## Wheel running versus sedentary: male mouse biceps femoris at ZT16

Male mice either ran voluntarily on wheels for 8 weeks or stayed sedentary. Biceps femoris was taken at ZT16, which is in the dark period when mice are active. Endurance exercise typically expands mitochondrial and fat-oxidation capacity in skeletal muscle.

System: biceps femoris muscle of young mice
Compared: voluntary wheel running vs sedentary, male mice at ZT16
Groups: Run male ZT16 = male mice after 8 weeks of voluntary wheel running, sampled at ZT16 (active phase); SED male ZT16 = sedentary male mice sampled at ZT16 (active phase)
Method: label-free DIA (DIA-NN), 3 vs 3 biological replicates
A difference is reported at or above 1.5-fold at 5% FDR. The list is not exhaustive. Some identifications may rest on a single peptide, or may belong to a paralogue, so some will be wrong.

Of 3829 proteins compared, 51 were higher and 2 lower in “Run male ZT16” than in “SED male ZT16”.

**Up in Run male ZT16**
Symbol	Protein	Factor	Replicates agreeing
Bdh1	D-beta-hydroxybutyrate dehydrogenase, mitochondrial	3.8×	3/3
Ldhb	L-lactate dehydrogenase B chain	2.2×	3/3
Myh1	Myosin-1	2.1×	3/3
Sirt3	NAD-dependent protein deacetylase sirtuin-3	2×	3/3
Mtfp1	Mitochondrial fission process protein 1	2×	3/3
Oxct1	Succinyl-CoA:3-ketoacid coenzyme A transferase 1, mitochondrial	2×	3/3
Nudt13	NAD(P)H pyrophosphatase NUDT13, mitochondrial	1.9×	3/3
Fam210a	Protein FAM210A	1.9×	3/3
Tmod3	Tropomodulin-3	1.9×	3/3
Ak4	Adenylate kinase 4, mitochondrial	1.9×	3/3
Gpihbp1	Glycosylphosphatidylinositol-anchored high density lipoprotein-binding protein 1	1.8×	3/3
Hsdl2	Hydroxysteroid dehydrogenase-like protein 2	1.7×	3/3
Card19	Caspase recruitment domain-containing protein 19	1.7×	3/3
Ckmt2	Creatine kinase S-type, mitochondrial	1.7×	3/3
Acox1	Peroxisomal acyl-coenzyme A oxidase 1	1.7×	3/3
Got2	Aspartate aminotransferase, mitochondrial	1.7×	3/3
Mb	Myoglobin	1.7×	3/3
Uqcc6	Ubiquinol-cytochrome c reductase complex assembly factor 6	1.7×	3/3
Cox7b	Cytochrome c oxidase subunit 7B, mitochondrial	1.7×	3/3
Acaa2	3-ketoacyl-CoA thiolase, mitochondrial	1.7×	3/3
Acss1	Acetyl-coenzyme A synthetase 2-like, mitochondrial	1.7×	3/3
Afg1l	AFG1-like ATPase	1.7×	3/3
Gstk1	Glutathione S-transferase kappa 1	1.6×	3/3
Cmc2	COX assembly mitochondrial protein 2 homolog	1.6×	3/3
Mcee	Methylmalonyl-CoA epimerase, mitochondrial	1.6×	3/3
Ptcd3	Small ribosomal subunit protein mS39	1.6×	3/3
Idh2	Isocitrate dehydrogenase [NADP], mitochondrial	1.6×	3/3
Myh2	Myosin-2	1.6×	3/3
Tmem186	Transmembrane protein 186	1.6×	3/3
Tmem65	Transmembrane protein 65	1.6×	3/3
Got1	Aspartate aminotransferase, cytoplasmic	1.6×	3/3
Fabp3	Fatty acid-binding protein, heart	1.6×	3/3
Slc25a42	Mitochondrial coenzyme A transporter SLC25A42	1.6×	3/3
Chchd7	Coiled-coil-helix-coiled-coil-helix domain-containing protein 7	1.6×	3/3
Pycr3	Pyrroline-5-carboxylate reductase 3	1.6×	3/3
Kyat3	Kynurenine--oxoglutarate transaminase 3	1.6×	3/3
Acot13	Acyl-coenzyme A thioesterase 13	1.5×	3/3
Abcd3	ATP-binding cassette sub-family D member 3	1.5×	3/3
Pdk4	[Pyruvate dehydrogenase (acetyl-transferring)] kinase isozyme 4, mitochondrial	1.5×	3/3
Ech1	Delta(3,5)-Delta(2,4)-dienoyl-CoA isomerase, mitochondrial	1.5×	3/3
Podxl	Podocalyxin	1.5×	3/3
Tex264	Testis-expressed protein 264 homolog	1.5×	3/3
Timm21	Mitochondrial import inner membrane translocase subunit Tim21	1.5×	3/3
Etfb	Electron transfer flavoprotein subunit beta	1.5×	3/3
Timm8a1	Mitochondrial import inner membrane translocase subunit Tim8 A	1.5×	3/3
Acadl	Long-chain specific acyl-CoA dehydrogenase, mitochondrial	1.5×	3/3
Xdh	Xanthine dehydrogenase/oxidase	1.5×	3/3
Etfdh	Electron transfer flavoprotein-ubiquinone oxidoreductase, mitochondrial	1.5×	3/3
Dhrs4	Dehydrogenase/reductase SDR family member 4	1.5×	3/3
Mrpl17	Large ribosomal subunit protein bL17m	1.5×	3/3
Lpl	Lipoprotein lipase	1.5×	3/3

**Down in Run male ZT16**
Symbol	Protein	Factor	Replicates agreeing
Pycr2	Pyrroline-5-carboxylate reductase 2	2.5×	2/2
Tnnc1	Troponin C, slow skeletal and cardiac muscles	2×	3/3

Bdh1 and Oxct1, which handle ketone bodies, show some of the largest increases. Long-chain acyl-CoA dehydrogenase, thiolase, the cytochrome c oxidase subunit Cox7b, myoglobin and Ckmt2 also go up. Gpihbp1, which is found on capillary endothelium, is higher as well, which may reflect the greater capillary supply of trained muscle.